Title: Mus musculus Ttc19 (Tetratricopeptide repeat protein 19, mitochondrial)

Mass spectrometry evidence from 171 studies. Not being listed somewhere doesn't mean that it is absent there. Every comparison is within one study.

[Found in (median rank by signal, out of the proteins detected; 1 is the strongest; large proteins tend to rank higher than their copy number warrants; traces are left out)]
- hippocampal CA pyramidal cell layer [no. 840 of 3800 (1 study)]
- primary neurons [no. 2100 of 9200 (1 study)]
- mixed forebrain culture [no. 1300 of 3300 (1 study)]
- cardiomyocytes [no. 1800 of 5800 (2 studies, 1400 to 2200)]
- left ventricle [no. 2000 of 4900 (4 studies, 1700 to 3100)]
- quadriceps muscle [no. 2000 of 4700 (2 studies, 870 to 3000)]
- dentate gyrus granule cell layer [no. 1800 of 3700 (1 study)]
- right ventricle [no. 2100 of 4900 (3 studies, 1700 to 2300)]
- heart left ventricle [no. 2100 of 5000 (3 studies, 1900 to 2100)]
- heart [no. 2000 of 4400 (22 studies, middle half 1600 to 2200)]
- skeletal muscle fibers [no. 1300 of 1800 (1 study)]
- kidney tubules [no. 2400 of 6100 (2 studies, 2200 to 2600)]
- cultured hippocampal neurons [no. 2200 of 4400 (1 study)]
- C2C12 myotubes [no. 2400 of 5300 (2 studies, 2000 to 2900)]
- heart infarct border zone [no. 1800 of 2900 (1 study)]
- hippocampal neurons [no. 3000 of 7300 (2 studies, 2700 to 3200)]
- diaphragm [no. 2700 of 6100 (1 study)]
- cerebral cortex [no. 2900 of 6800 (7 studies, 2200 to 3300)]
- soleus muscle [no. 2500 of 4900 (4 studies, 2100 to 3400)]
- gastrocnemius muscle [no. 2300 of 4100 (3 studies, 2100 to 3100)]
- spermatocytes [no. 3100 of 7000 (1 study)]
- skeletal muscle [no. 2300 of 3800 (7 studies, 2000 to 2900)]
- brown adipose tissue [no. 2900 of 6000 (4 studies, 2100 to 3900)]
- prefrontal cortex [no. 2800 of 5600 (4 studies, 2200 to 3500)]
- hippocampus [no. 2900 of 5600 (18 studies, middle half 2500 to 3600)]
- thalamus [no. 3600 of 8800 (1 study)]
- cortical neurons [no. 3100 of 6500 (4 studies, 230 to 5600)]
- intestinal epithelial cells [no. 3400 of 7300 (1 study)]
- hepatocytes [no. 3400 of 7100 (2 studies, 3400 to 3500)]
- cortex [no. 3500 of 6700 (1 study)]
- astrocytes [no. 3400 of 6200 (1 study)]
- brain [no. 3400 of 6100 (21 studies, middle half 2700 to 3600)]
- striatum [no. 3200 of 5400 (6 studies, 2500 to 4800)]
- mini-oocytes [no. 3500 of 6000 (1 study)]
- pancreatic islets [no. 4100 of 8400 (3 studies, 3000 to 5600)]
- hepatoma cells [no. 4200 of 8600 (1 study)]
- spermatogonia [no. 3500 of 5900 (2 studies, 3000 to 4000)]
- hypothalamus [no. 3700 of 6300 (5 studies, 2500 to 4500)]
- right atrium [no. 3500 of 5500 (1 study)]
- kidney [no. 3800 of 6600 (10 studies, middle half 3100 to 4400)]
- spinal cord stem cell cultures [no. 3400 of 4900 (1 study)]
- left atrium [no. 3600 of 5500 (1 study)]
- testis [no. 4600 of 8900 (2 studies, 3900 to 5300)]
- liver [no. 4000 of 6800 (14 studies, middle half 3200 to 4300)]
- adipose tissue [no. 4000 of 6500 (1 study)]
- retina [no. 4400 of 7700 (1 study)]
- cerebellum [no. 4200 of 6500 (4 studies, 3400 to 4300)]
- dorsal root ganglion [no. 5000 of 8800 (2 studies, 4700 to 5200)]
- gonadal adipose tissue [no. 4200 of 6400 (1 study)]
- Hepa 1-6 cells [no. 4800 of 7800 (1 study)]
- colon epithelial cells [no. 4800 of 7700 (1 study)]
- fibroblasts [no. 5000 of 7900 (1 study)]
- bone marrow inflammatory monocytes [no. 4600 of 6700 (1 study)]
- large intestine [no. 4800 of 7300 (1 study)]
- subcutaneous adipose tissue [no. 5300 of 8700 (1 study)]
- ovary [no. 5100 of 7900 (1 study)]
- embryonic fibroblasts [no. 5000 of 7600 (2 studies, 3900 to 6100)]
- visceral adipose tissue [no. 5500 of 8700 (1 study)]

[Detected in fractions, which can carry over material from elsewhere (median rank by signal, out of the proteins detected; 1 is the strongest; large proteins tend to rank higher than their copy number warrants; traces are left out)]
- heart, mitochondria [no. 540 of 3000 (1 study)]
- hippocampus, synaptosomes [no. 1300 of 5300 (2 studies, 410 to 2100)]
- cerebral cortex, synaptosomes [no. 2300 of 8100 (1 study)]

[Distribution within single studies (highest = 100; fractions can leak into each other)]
- right ventricle 100, right atrium 36, left ventricle 33, left atrium 31
- heart 100, brain 59, skeletal muscle 56, kidney 39, down to stomach 15

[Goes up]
- primary B cells from mouse lymph nodes | activated vs naive | quantified only in Activated control (n=3)
- primary CD4+ T cells from mice transduced with an empty vector | CD3/CD28 activation for 48 h vs non-stimulated, empty vector | 1.8x (n=4)
- mouse embryonic fibroblasts and early iPSC colonies during reprogramming with Yamanaka factors | CYLD-deficient vs wild-type, day 3 of reprogramming | 1.9x (n=3)
- ultrapure mitochondria isolated from hearts of 17-week-old mice | Ssbp1 knockout vs control | 1.7x (n=5)
- Percoll-purified mitochondria from hearts of mice | Polrmt knockout vs control | 1.5x (n=9)
- Percoll-purified mitochondria from hearts of mice | Mterf4 knockout vs control | 1.5x (n=4)
- kidney of C57BL/6J mice | 4 weeks vs 1 week of age | 2x (n=10)
- liver of male C57BL/6 mice | NPLC0393 vs no NPLC0393, both with CCl4 | 1.4x (n=3)
- liver tissue of adult male C57BL/6N mice on a chow diet | IMT vs vehicle, both on a chow diet | 1.5x (n=3)
- ultrapure mitochondria isolated from liver of adult male C57BL/6N mice on a chow diet | IMT vs vehicle, both on a chow diet | 2x (n=3)
- liver of mice | liver-specific Lonp1 knockout vs wild type | 2.5x (n=3)
- quiescent primary lung fibroblasts from mice, grown to confluence in culture | 32 °C vs 37 °C, both in 350 mOsm/l medium | 1.5x (n=2)
- subcutaneous white adipose tissue of male C57BL/6J mice | cold (5 °C) vs thermoneutral (30 °C), 3 weeks | 3.6x (n=5)

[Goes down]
- EpCAM+ colonic epithelial cells sorted from distal colon of C57BL/6 mice | wild-type C. rodentium-attached cells (6 dpi) vs uninfected | 1.4x (n=3)
- EpCAM+ colonic epithelial cells sorted from distal colon of C57BL/6 mice | CRM12 C. rodentium-attached cells (6 dpi) vs uninfected | 1.5x (n=3)
- medium conditioned for 24 h by gonadal white adipose tissue adipocytes from high-fat-diet-fed mice | medium from Atg7 knockout adipocytes vs medium from wild type adipocytes, both on high-fat diet | 1.6x (n=4)
- heart tissue of mice | heterozygous Chchd10 mutant knock-in vs wild type | 1.5x (n=4)
- hearts of mice | AAV wild-type Rbm20 vs PBS, in wild-type mice | 1.4x (n=4)
- NP-40 soluble fraction of left ventricles of 14-17 week old mice | Rbm20 P635L knock-in vs wild type | 1.4x (n=6)
- NP-40 soluble fraction of left ventricles of 14-17 week old mice | Rbm20 R636Q knock-in vs wild type | 1.5x (n=6)
- intestinal epithelial cells isolated from the colon of mice | wild-type Citrobacter rodentium infection vs uninfected | 1.5x (n=2)
- liver of male C57BL/6 mice | CCl4 vs olive oil control | 1.3x (n=3)
- cytoplasmic fraction of livers from 3-month-old C57BL/6 mice | hepatocyte-specific Atg7 knockout vs control | 1.5x
- oocytes isolated from mouse ovaries | postnatal day 15 vs day 10 | 1.7x (n=6)
- right ventricle of mice | Pkp2 conditional knockout vs control | 1.7x (n=5)

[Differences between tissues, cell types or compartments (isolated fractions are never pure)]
- Mus musculus nuclear extract | kidney vs liver, ZT7 | 1.8x higher (n=3)
- heart tissue of mice | right atrium vs right ventricle | 2.8x lower (n=3)